Limosilactobacillus reuteri culture supernatant compared with uninoculated broth

Limosilactobacillus reuteri, formerly Lactobacillus reuteri, is a lactic acid bacterium that colonizes the mouse gut. A mouse isolate was grown anaerobically in modified brain heart infusion broth to early plateau phase. Its cell-free supernatant is compared with sterile medium processed the same way. Many lactobacilli use the arginine deiminase pathway, which converts arginine to citrulline and then ornithine while generating ATP.

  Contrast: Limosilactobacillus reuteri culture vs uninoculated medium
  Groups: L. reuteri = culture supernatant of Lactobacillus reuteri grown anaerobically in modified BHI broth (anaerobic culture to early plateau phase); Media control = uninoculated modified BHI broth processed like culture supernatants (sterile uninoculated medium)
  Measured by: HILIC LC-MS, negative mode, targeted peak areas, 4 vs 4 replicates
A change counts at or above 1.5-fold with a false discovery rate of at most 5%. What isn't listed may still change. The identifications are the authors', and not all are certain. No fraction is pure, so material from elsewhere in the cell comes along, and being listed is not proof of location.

Of 109 compounds tested, 20 were higher and 16 lower in “L. reuteri” than in “Media control”.

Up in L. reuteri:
N-Acetylserine: 64x, 4/4 agree; Glutamine: 50x, 4/4 agree; N-Acetylglycine: 39x, 4/4 agree; Citrulline: 18x, 4/4 agree; N-Acetylaspartic acid: 16x, 4/4 agree; N-Acetylasparagine: 13x, 4/4 agree; N-Acetylglutamic acid: 6.8x, 4/4 agree; Thymine: 6.5x, 4/4 agree; Aminoisobutyric acid: 3.9x, 4/4 agree; Adenine: 3.8x, 4/4 agree; Galactose 1-phosphate: 3.3x, 4/4 agree; Cysteine: 3.2x, 4/4 agree; Guanine: 3.1x, 4/4 agree; Glutathione: 3x, 3/3 agree; Ketoleucine: 2.1x, 4/4 agree; N-Acetylcysteine: 1.9x, 4/4 agree; Ferulic acid: 1.6x, 4/4 agree; Succinic acid: 1.6x, 4/4 agree; N-Acetyltryptophan: 1.6x, 4/4 agree; N-Acetylmethionine: 1.5x, 4/4 agree.

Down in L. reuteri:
Inosine: 6700x, 4/4 agree; Uridine: 1400x, 4/4 agree; Adenosine: 920x, 4/4 agree; Arginine: 450x, 4/4 agree; Fumaric acid: 86x, 4/4 agree; Thymidine: 48x, 3/3 agree; AMP: 17x, 4/4 agree; GMP: 16x, 4/4 agree; Deoxyuridine: 12x, 2/2 agree; UMP: 12x, 4/4 agree; dTMP: 5.5x, 4/4 agree; Cytidine: 2.9x, 4/4 agree; Nicotinic acid: 2.5x, 4/4 agree; Indoxyl sulfate: 2.3x, 4/4 agree; Carnosine: 1.7x, 4/4 agree.

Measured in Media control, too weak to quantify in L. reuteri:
Guanosine: 4/4 replicates.

Arginine falls several-hundred-fold while citrulline rises, as expected if arginine is degraded through the arginine deiminase pathway. Ribonucleosides and nucleotides such as inosine, uridine, adenosine, AMP and UMP are strongly depleted. Several N-acetylated amino acids increase.